Mus musculus Zinc finger FYVE domain-containing protein 16 (Zfyve16)

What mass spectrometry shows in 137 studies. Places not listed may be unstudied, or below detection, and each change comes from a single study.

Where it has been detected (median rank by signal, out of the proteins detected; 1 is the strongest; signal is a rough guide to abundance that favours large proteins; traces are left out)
- C2C12 cells  #1300 of 7200 (1 study)
- urine  #1000 of 2000 (1 study)
- MII oocytes  #1700 of 5200 (2 studies, 1500 to 1800)
- late 2-cell embryo  #1700 of 5200 (2 studies, 1500 to 1800)
- tenocytes  #2100 of 6200 (1 study)
- podocytes  #2300 of 7400 (1 study)
- late 1-cell embryo  #2100 of 5200 (2 studies, 1900 to 2300)
- oocytes  #1800 of 3800 (2 studies, 940 to 2600)
- pancreatic cancer cells  #2600 of 7100 (1 study)
- testis  #2800 of 8400 (3 studies, 2600 to 4900)
- cortical GFP-negative cells  #1800 of 3200 (1 study)
- glomeruli  #3100 of 9700 (1 study)
- round spermatids  #2800 of 7000 (1 study)
- muscle stem cells  #2800 of 6900 (1 study)
- MIN6 cells  #3200 of 8300 (1 study)
- ML-1 cells  #2900 of 7000 (1 study)
- mast cells  #2900 of 6600 (1 study)
- Th2 cells  #3100 of 7200 (1 study)
- B16 cells  #2700 of 5600 (1 study)
- MutuDC cells  #3200 of 6400 (1 study)
- liver  #3200 of 6500 (14 studies, middle half 2600 to 4100)
- Hoxb8-derived macrophages  #2600 of 4300 (1 study)
- B16-F10 cells  #3500 of 7400 (1 study)
- BV-2 cells  #3500 of 7100 (2 studies, 2100 to 4800)
- heart left ventricle  #2700 of 4200 (1 study)
- CD8+ T cells  #3600 of 7700 (3 studies, 1100 to 4700)
- cortex  #3400 of 6700 (1 study)
- NSC-34 cells  #3300 of 6300 (1 study)
- full-grown oocytes  #2700 of 4200 (1 study)
- liver sinusoidal endothelial cells  #3400 of 6500 (1 study)
- cortical astrocytes  #3500 of 6500 (1 study)
- B cells  #3700 of 7500 (1 study)
- left ventricle  #3100 of 4900 (1 study)
- mini-oocytes  #3400 of 6000 (1 study)
- bone marrow-derived macrophages  #3500 of 6400 (4 studies, 2600 to 4200)
- cancer-associated fibroblasts  #3400 of 5500 (1 study)
- gonadal white adipocytes  #4000 of 7600 (1 study)
- pancreatic islets  #3900 of 7200 (4 studies, 3200 to 5100)
- kidney  #3700 of 6300 (8 studies, middle half 3400 to 4100)
- embryo head  #4000 of 7400 (1 study)
- left atrium  #3500 of 5500 (1 study)
- IMG microglial cells  #4100 of 7700 (2 studies, 3500 to 4800)
- Neuro-2a cells  #4000 of 7200 (2 studies, 3500 to 4600)
- Hepa 1-6 cells  #4200 of 7800 (1 study)
- N9 microglia  #3800 of 6300 (1 study)
- hepatoma cells  #4600 of 8600 (1 study)
- kidney glomerulus  #4600 of 8800 (1 study)
- lung  #4500 of 8400 (5 studies, 2700 to 5100)
- right ventricle  #3500 of 5100 (1 study)
- E0771 cells  #3800 of 6000 (1 study)
- hippocampus  #4300 of 7600 (2 studies, 3200 to 5500)
- mIMCD3 cells  #3700 of 5400 (1 study)
- spermatocytes  #4200 of 7000 (1 study)
- T cells  #4300 of 7400 (1 study)
- embryonic fibroblasts  #4200 of 6900 (11 studies, middle half 3500 to 4500)
- forebrain  #4400 of 7600 (1 study)
- spermatogonia  #4300 of 7300 (1 study)
- posterior presomitic mesoderm  #4300 of 7400 (1 study)
- brown adipose tissue  #3900 of 6000 (3 studies, 1700 to 4100)
- visceral adipose tissue  #4800 of 8700 (1 study)
- glomerulus  #4400 of 7200 (2 studies, 3300 to 5500)
- diaphragm  #4100 of 6100 (1 study)
- subcutaneous adipose tissue  #4900 of 8700 (1 study)
- NIH-3T3 cells  #4400 of 6800 (2 studies)
- colon epithelial cells  #4600 of 7300 (2 studies, 4400 to 4700)
- embryonic stem cells  #4400 of 6800 (2 studies, 3700 to 5200)
- brain  #5300 of 9700 (2 studies, 5100 to 5500)
- somites  #4700 of 7500 (1 study)
- anterior presomitic mesoderm  #4700 of 7500 (1 study)
- neuroblastoma tumor  #5000 of 8200 (2 studies, 4200 to 5900)
- microglia  #5000 of 8000 (2 studies, 4300 to 5700)
- lung fibroblasts  #4700 of 7100 (1 study)
- brain endothelial cells  #4800 of 7200 (1 study)
- cortical neurons  #5400 of 8600 (1 study)
- blood progenitor cells  #5500 of 8300 (1 study)
- thoracic aorta  #5400 of 7900 (1 study)
- dorsal root ganglion  #5800 of 8800 (2 studies, 5400 to 6200)
- striatum  #6100 of 8800 (1 study)
- primary neurons  #6300 of 9200 (1 study)

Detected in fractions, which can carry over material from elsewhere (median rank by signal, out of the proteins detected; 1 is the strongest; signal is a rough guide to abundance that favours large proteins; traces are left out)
- C2C12 cells, cytoplasm  #1200 of 6900 (1 study)

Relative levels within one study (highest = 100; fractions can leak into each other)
- liver 100, kidney 8, brain 7

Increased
- activated vs naive [primary B cells from mouse lymph nodes]: 7.1× (n=3)
- LPS and IL-4 (24 h) vs naive [CD19+ B cells sorted from lymph nodes of adult C57BL/6 mice]: 2.2× (n=3)
- Compound 27 Elovl1 inhibitor (7 days) vs vehicle [membrane fraction of bone marrow cells from INR leukemic mice co-cultured with bone marrow endothelial cells]: 2.3× (n=3)
- day 3 vs day 0 of reprogramming, CYLD-deficient [mouse embryonic fibroblasts and early iPSC colonies during reprogramming with Yamanaka factors]: 2.4× (n=3)
- medium from Atg7 knockout adipocytes vs medium from wild type adipocytes, both on high-fat diet [medium conditioned for 24 h by gonadal white adipose tissue adipocytes from high-fat-diet-fed mice]: 1.5× (n=4)
- wild-type Citrobacter rodentium infection vs uninfected [intestinal epithelial cells isolated from the colon of mice]: 1.4× (n=2)
- CpG vs mock [MutuDC dendritic cell line from mouse]: 1.9× (n=3)
- postnatal day 5 vs day 2 [oocytes isolated from mouse ovaries]: 2.6× (n=6)
- IFN-γ activation vs resting [phagosomes isolated from RAW264.7 mouse macrophages]: 4.4× (n=3)
- round spermatids vs late diplotene spermatocytes [sorted male germ cells from mouse testis]: 1.5× (n=3)

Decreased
- rapamycin vs no rapamycin, both with anti-IgM + anti-CD40 + IL-4 [primary B cells from mouse lymph nodes, activated in culture]: 4.4× (n=3)
- MYCi361 vs untreated, both activated [primary B cells from mouse lymph nodes]: 2.3× (n=3)
- 4 weeks vs 1 week of age [brain of C57BL/6J mice]: 1.8× (n=9)
- CYLD-deficient vs wild-type, day 4 of reprogramming [mouse embryonic fibroblasts and early iPSC colonies during reprogramming with Yamanaka factors]: 1.6× (n=3)
- treated vs untreated [ileum of mice]: quantified only in ileum untreated (n=8)

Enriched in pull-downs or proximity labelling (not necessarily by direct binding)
- astrocyte TurboID pull-down vs tdTomato control pull-down, both LPS-injected [streptavidin pull-downs of biotinylated proteins from cortex of adult mice with astrocyte-specific AAV expression]: quantified only in TurboID LPS (n=3)
- Advillin-Cre TurboID vs Cre-negative control, both given biotin water [streptavidin pull-downs from plantar paw skin of adult mice fed biotin water]: quantified only in TurboID peripheral terminals (n=9)

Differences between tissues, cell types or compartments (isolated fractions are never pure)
- GFP-positive interneurons vs GFP-negative cells, both from sham mice [Mus musculus]: 2.6× higher (n=6)
- kidney vs brain [Mus musculus]: 1.6× higher (n=2)
- liver vs brain [Mus musculus]: 13× higher (n=2)

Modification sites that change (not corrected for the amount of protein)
- S310 phosphorylation (Q80U44): BCNU and auranofin (2 h) vs untreated, both stimulated with insulin [3T3-L1 adipocytes differentiated in culture from fibroblasts]: 1.5× higher (n=4)
- S310 phosphorylation (Q80U44): insulin stimulation vs no insulin, both untreated [3T3-L1 adipocytes differentiated in culture from fibroblasts]: 2.4× higher (n=4)
- S310 phosphorylation (Q80U44): insulin (100 nM, 10 min) vs no insulin, in dexamethasone-treated cells [mouse 3T3-L1 adipocytes differentiated in culture]: 1.6× higher (n=4)
- S310 phosphorylation (Q80U44): insulin (100 nM, 10 min) vs no insulin, in MPQ-treated cells [mouse 3T3-L1 adipocytes differentiated in culture]: 1.8× higher (n=4)
- S310 phosphorylation (Q80U44): antimycin A vs untreated, both insulin-stimulated [mouse 3T3-L1 adipocytes differentiated in culture]: 1.6× lower (n=4)
- S310 phosphorylation (Q80U44): JAK2 V617F vs wild-type JAK2, both untreated [mouse Ba/F3 pro-B cells expressing JAK2]: quantified only in V617F untreated (n=4)
- S310 phosphorylation (Q80U44): MEK inhibitor vs DMSO [mouse Ba/F3 pro-B cells expressing JAK2 V617F]: quantified only in DMSO (n=4)
- S310 phosphorylation (Q80U44): Ybx1 shRNA knockdown vs non-targeting shRNA [mouse Ba/F3 pro-B cells expressing JAK2 V617F]: 2.1× lower (n=4)
- S310 phosphorylation (Q80U44): quizartinib (24 h) vs untreated [mouse Ba/F3 cells expressing FLT3-ITD with the insertion in the juxtamembrane domain]: 4.6× lower (n=4)
- S722 phosphorylation (Q80U44): norepinephrine (30 min) vs untreated [isolated pancreatic islets of mice]: 1.7× lower (n=3)
- S884 phosphorylation (Q80U44): insulin stimulation vs no insulin, both untreated [3T3-L1 adipocytes differentiated in culture from fibroblasts]: 3.3× higher (n=4)
- S884 phosphorylation (Q80U44): insulin (100 nM, 10 min) vs no insulin, in control cells [mouse 3T3-L1 adipocytes differentiated in culture]: 2.5× higher (n=6)
- S884 phosphorylation (Q80U44): insulin (100 nM, 10 min) vs no insulin, in dexamethasone-treated cells [mouse 3T3-L1 adipocytes differentiated in culture]: 3× higher (n=4)
- S884 phosphorylation (Q80U44): insulin (100 nM, 10 min) vs no insulin, in TNF-treated cells [mouse 3T3-L1 adipocytes differentiated in culture]: 2.2× higher (n=4)
- S884 phosphorylation (Q80U44): insulin (100 nM, 10 min) vs no insulin, in MPQ-treated cells [mouse 3T3-L1 adipocytes differentiated in culture]: 3.1× higher (n=4); this study has 2 more such comparisons
- S884 phosphorylation (Q80U44): EPO vs untreated, wild-type JAK2 [mouse Ba/F3 pro-B cells expressing JAK2]: 3.5× higher (n=4)
- S884 phosphorylation (Q80U44): Ybx1 shRNA knockdown vs non-targeting shRNA [mouse Ba/F3 pro-B cells expressing JAK2 V617F]: 1.9× lower (n=4)
- S884 phosphorylation (Q80U44): 30 min of epiblast-like cell induction vs untreated [mouse embryonic stem cells (E14TG2a) differentiated towards epiblast-like cells]: quantified only in 30 min (n=4)
- S888 phosphorylation (Q80U44): 30 min of epiblast-like cell induction vs untreated [mouse embryonic stem cells (E14TG2a) differentiated towards epiblast-like cells]: quantified only in 30 min (n=4)
- S888 phosphorylation (Q80U44): 4OHT induction of cRAF-ErT2 (2 h) vs non-induced, both with DMSO [Erk1-knockout, Erk2-null mouse embryonic stem cells expressing analogue-sensitive Erk2 Q103A and inducible cRAF-ErT2]: 3.4× higher (n=3)
- S888 phosphorylation (Q80U44): 1-NM-PP1 vs DMSO pretreatment, both with 4OHT induction [Erk1-knockout, Erk2-null mouse embryonic stem cells expressing analogue-sensitive Erk2 Q103A and inducible cRAF-ErT2]: 2.4× lower (n=3)
- S888 phosphorylation (Q80U44): 32 °C vs 37 °C, both in 350 mOsm/l medium [quiescent primary lung fibroblasts from mice, grown to confluence in culture]: 2.9× lower (n=2)
- S906 phosphorylation (Q80U44): insulin (100 nM, 10 min) vs no insulin, in control cells [mouse 3T3-L1 adipocytes differentiated in culture]: 2.6× higher (n=6)
- S906 phosphorylation (Q80U44): chronic insulin vs untreated, both insulin-stimulated [mouse 3T3-L1 adipocytes differentiated in culture]: 3.5× lower (n=4)
- S906 phosphorylation (Q80U44): Ybx1 shRNA knockdown vs non-targeting shRNA [mouse Ba/F3 pro-B cells expressing JAK2 V617F]: 1.9× lower (n=4)
- S906 phosphorylation (Q80U44): HBSS starvation (1 h) vs fed DMEM, in ULK1-re-expressing cells [ULK1/ULK2 double knockout mouse embryonic fibroblasts]: 1.6× lower (n=5)
- S906 phosphorylation (Q80U44): 32 °C vs 37 °C, both in 350 mOsm/l medium [quiescent primary lung fibroblasts from mice, grown to confluence in culture]: 1.5× lower (n=2)
- S927 phosphorylation (Q80U44): insulin (100 nM, 10 min) vs no insulin, in control cells [mouse 3T3-L1 adipocytes differentiated in culture]: quantified only in control insulin (n=6)
- S927 phosphorylation (Q80U44): insulin (100 nM, 10 min) vs no insulin, in dexamethasone-treated cells [mouse 3T3-L1 adipocytes differentiated in culture]: quantified only in dex insulin (n=4)
- S927 phosphorylation (Q80U44): TNF vs untreated, both insulin-stimulated [mouse 3T3-L1 adipocytes differentiated in culture]: 2.5× lower (n=4)
- S927 phosphorylation (Q80U44): antimycin A vs untreated, both insulin-stimulated [mouse 3T3-L1 adipocytes differentiated in culture]: 2.5× lower (n=4)
- S927 phosphorylation (Q80U44): EPO vs untreated, wild-type JAK2 [mouse Ba/F3 pro-B cells expressing JAK2]: 2× higher (n=4)
- S927 phosphorylation (Q80U44): HBSS starvation (1 h) vs fed DMEM, in ULK1-re-expressing cells [ULK1/ULK2 double knockout mouse embryonic fibroblasts]: 2.5× lower (n=5)
- S927 phosphorylation (Q80U44): 32 °C vs 37 °C, both in 350 mOsm/l medium [quiescent primary lung fibroblasts from mice, grown to confluence in culture]: 1.9× lower (n=2)
- T932 phosphorylation (Q80U44): dexamethasone vs untreated, both unstimulated [mouse 3T3-L1 adipocytes differentiated in culture]: 5.8× lower (n=4)
- Y1369 phosphotyrosine (Q80U44): Fgfr2 lacking exon 18 vs full-length Fgfr2 [mouse NMuMG mammary epithelial cells stably expressing the indicated construct]: 2.5× lower (n=3)